Glyoxylic acid

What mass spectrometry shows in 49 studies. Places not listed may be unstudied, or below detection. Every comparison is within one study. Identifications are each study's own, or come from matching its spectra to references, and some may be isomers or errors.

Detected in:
* blood plasma (Homo sapiens); 5 studies
* liver (Mus musculus); 5 studies
* blood serum (Homo sapiens); 3 studies
* urine (Homo sapiens); 2 studies
* blood plasma (Mus musculus); 2 studies
* heart (Mus musculus); 2 studies
* cultured cells (Saccharomyces cerevisiae); 2 studies
* cultured cells (Bacillus subtilis); 1 study
* cultured cells (Candida albicans); 1 study
* protonema (Ceratodon purpureus); 1 study
* pancreas (Homo sapiens); 1 study
* cerebrospinal fluid (Homo sapiens); 1 study
* CAR T cells (Homo sapiens); 1 study
* ICC21 cells (Homo sapiens); 1 study
* xenograft tumor (Homo sapiens with Mus musculus); 1 study
* glioblastoma cells (Homo sapiens); 1 study
* HEK293T cells (Homo sapiens); 1 study
* iPSC-derived forebrain neurons (Homo sapiens); 1 study
* colonized wood (Mucidula mucida with Fagus sylvatica); 1 study
* skeletal muscle (Mus musculus); 1 study
* kidney cortex (Mus musculus); 1 study
* hematopoietic stem and progenitor cells (Mus musculus); 1 study
* cerebrospinal fluid (Mus musculus); 1 study
* microglia (Mus musculus); 1 study
* bone marrow-derived macrophages (Mus musculus); 1 study
* extraocular muscle (Mus musculus); 1 study
* quadriceps muscle (Mus musculus); 1 study
* blood serum (Mus musculus); 1 study
* kidney (Mus musculus); 1 study
* feces (Mus musculus); 1 study
* CD8+ T cells (Mus musculus); 1 study
* leaf (Panicum maximum); 1 study
* blood plasma (Rattus norvegicus); 1 study
* cerebral cortex (Rattus norvegicus); 1 study
* right atrium (Rattus norvegicus); 1 study
* bone mesenchymal stem cells (Rattus norvegicus); 1 study
* dental plaque (microbial community with Homo sapiens); 1 study

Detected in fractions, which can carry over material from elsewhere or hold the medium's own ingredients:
* cardiac fibroblasts, culture medium (Homo sapiens); 1 study
* C2C12 myotubes, culture medium (Mus musculus); 1 study
* reactor water, culture medium (microbial community); 1 study

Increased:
* activated splenic CD8+ T cells from mice, cultured 24 h with anti-CD3, anti-CD28 and IL-2; Pgd knockout vs Pgd flox/flox control: 3.3-fold (n=3)
* human HEK293T cells; SDHB knockout vs wild type: 2.1-fold (n=6)
* liver of adult male and female C57BL/6J mice; high-fat diet vs normal chow diet: 1.7-fold (n=39)

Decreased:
* plasma from adult humans; septic shock vs ambulatory controls: 3.2-fold (n=19)
* plasma from adult humans; cardiogenic shock vs ambulatory controls: 2.3-fold (n=19)
* liver of adult male and female C57BL/6J mice; high-fat diet with 1.5% BHA vs high-fat diet alone: 1.6-fold (n=14)